== Dedicator of cytokinesis 1 (dock1) in Danio rerio ==

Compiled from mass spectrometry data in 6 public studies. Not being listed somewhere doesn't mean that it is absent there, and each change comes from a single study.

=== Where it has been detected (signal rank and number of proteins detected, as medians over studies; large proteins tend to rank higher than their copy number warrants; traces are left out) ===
- larval trunk — rank 1600 of 5700 (1 study)
- sperm — rank 1800 of 4700 (1 study)
- PAC2 cells — rank 2300 of 6400 (1 study)
- embryo — rank 3900 of 7700 (1 study)
- liver — rank 3500 of 5200 (1 study)
- larva — rank 3800 of 6000 (1 study)

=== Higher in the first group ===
- zebrafish PAC2 embryonic cell line cultured cells | day 28 (late stationary phase) vs day 4 (early exponential phase) | 1.8-fold (n=3)
- zebrafish PAC2 embryonic cell line cultured cells | day 18 (early stationary phase) vs day 7 (mid-exponential phase) | 1.8-fold (n=3)